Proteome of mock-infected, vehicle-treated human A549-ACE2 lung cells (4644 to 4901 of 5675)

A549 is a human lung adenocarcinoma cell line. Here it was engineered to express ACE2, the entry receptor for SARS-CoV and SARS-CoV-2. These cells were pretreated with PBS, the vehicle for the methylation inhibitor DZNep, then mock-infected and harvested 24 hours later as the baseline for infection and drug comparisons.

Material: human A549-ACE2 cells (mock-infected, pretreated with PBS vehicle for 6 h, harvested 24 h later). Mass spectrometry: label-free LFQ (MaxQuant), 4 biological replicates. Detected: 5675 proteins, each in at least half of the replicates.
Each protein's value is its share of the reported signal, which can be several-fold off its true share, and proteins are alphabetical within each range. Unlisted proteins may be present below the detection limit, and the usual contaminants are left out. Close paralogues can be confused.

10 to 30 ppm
- ACSF2
- ACSL1
- ACTR5
- ADGRG6
- AFF4
- AKAP17A
- ALAS1
- ALDH5A1
- ALG11
- ARHGEF12
- ARID4B
- ARL15
- ARL4C
- ASAP1
- ASCC1
- ASL
- ATG2A
- BCAM
- BECN1
- BET1L
- BORCS5
- BRD8
- BUB1B
- C1orf122
- C5orf22
- CA13
- CAMK1D
- CASKIN2
- CCDC90B
- CCN1
- CCNB2
- CCNY
- CDA
- CDC20
- CDH17
- CDK13
- CDK2AP1
- CES1
- CFAP20
- CHAC2
- CHUK
- CKAP2
- COG3
- COG8
- COQ3
- CREG1
- CRELD2
- CSGALNACT1
- CYP20A1
- DCAKD
- DDHD2
- DHTKD1
- DHX32
- DHX33
- DICER1
- DLGAP5
- DMAC2
- DMAP1
- DNAJC17
- DPAGT1
- DPP7
- DSN1
- DUSP11
- ECSIT
- EEF2K
- EHHADH
- ELP4
- EMC10
- EPCAM
- EPHB4
- EPHX2
- EPN2
- ERCC2
- ERCC4
- ERICH5
- EXOC6
- FAS
- FBXL18
- FBXO17
- FHIP2A
- GALNS
- GDPGP1
- GFER
- GGPS1
- GLTP
- GPATCH1
- GPC6
- HAUS5
- HDAC4
- HDHD2
- HEATR6
- HEMK2
- HFE
- HJURP
- HMMR
- HPS3
- HSDL1
- INCENP
- INTS1
- INTS9
- KAT7
- KBTBD4
- KHDC4
- KIF20A
- KIF3A
- KLF5
- KMT2B
- KRAS
- LBH
- LPCAT3
- LPGAT1
- LRCH3
- LRRC41
- LRRC8D
- LYSMD2
- MAK16
- MALT1
- MAP2K6
- MAP3K2
- MAPRE3
- MASTL
- MBD2
- MCCC1
- MDC1
- MECR
- MED20
- MED22
- METTL15
- METTL2B/METTL2A
- MFN1
- MGMT
- MIDEAS
- MLST8
- MRGBP
- MSRB2
- MZT2B
- NADSYN1
- NAF1
- NBEA
- NCOA7
- NDUFAF1
- NDUFAF3
- NECAP1
- NEK7
- NF1
- NGLY1
- NKAP
- NSD3
- NSMCE4A
- NTAQ1
- NUB1
- NUP42
- NVL
- OGFRL1
- P3H2
- PANK4
- PBX1
- PCNT
- PEX13
- PHF14
- PHF8
- PHKG2
- PHYH
- PKMYT1
- PLBD2
- PLCG2
- PLD2
- PNKD
- POLR3A
- POLR3E
- PON3
- PPCDC
- PPFIBP2
- PPP1R13L
- PPP1R18
- PRUNE1
- RAB2B
- RAB3IL1
- RABEP2
- RABEPK
- RABGEF1
- RAMAC
- RAPGEF6
- RASA1
- RELB
- RFC1
- RIPK2
- RMI2
- RNF19A
- RPP21
- SDC4
- SEMA3C
- SETDB1
- SEZ6L2
- SGF29
- SHQ1
- SIL1
- SLC67A1
- SLFN5
- SLU7
- SMAD5
- SMARCAL1
- SMYD2
- SNX18
- SPATA20
- SPIN1
- SRBD1
- STBD1
- STK32C
- STX6
- SUGP1
- SYNJ2
- TAF6
- TAF6L
- TEAD1
- TFCP2
- THTPA
- TJP3
- TM7SF3
- TMEM120A
- TMEM209
- TNFAIP8
- TNPO2
- TOP3A
- TSEN54
- TTI2
- TUBGCP4
- TYSND1
- UBAC1
- UBAP1
- UBE2D1/UBE2D4
- UBR2
- UPK1B
- UQCC1
- USP13
- UXT
- VPS13A
- VPS36
- VPS41
- VWA8
- WDR48
- WDR70
- WDR81
- WDR89
- WIZ
- WWC1
- XPO4
- XPO6
- XRCC4
- ZBTB7A
- ZDHHC13
- ZFAND1
- ZFYVE16
- ZNF148
- ZNF24
- ZNF830
- ZNHIT2
- ZWINT